== Cd300 molecule-like family member G (Cd300lg) in Rattus norvegicus [M0R459] ==

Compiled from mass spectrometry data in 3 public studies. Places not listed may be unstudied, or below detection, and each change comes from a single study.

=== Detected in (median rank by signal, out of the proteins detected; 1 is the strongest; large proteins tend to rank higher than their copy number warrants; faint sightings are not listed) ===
heart: rank 2800 of 5700 (2 studies, 2600 to 3000)

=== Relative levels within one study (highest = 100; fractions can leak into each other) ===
microvascular fragment spheroids 100, angiotumoroids 21

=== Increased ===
angiotumoroids of primary rat breast tumor cells co-cultured with adipose-derived microvascular fragments in low-attachment culture vs spheroids of primary rat breast tumor cells grown in low-attachment culture | angiotumoroid (tumor cells plus microvascular fragments) vs tumor cell spheroid | quantified only in Angiotumoroid (n=4)

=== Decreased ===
angiotumoroids of primary rat breast tumor cells co-cultured with adipose-derived microvascular fragments in low-attachment culture vs spheroids of rat adipose-derived microvascular fragments grown in low-attachment culture | angiotumoroid (tumor cells plus microvascular fragments) vs microvascular fragment spheroid | 4.6× (n=4)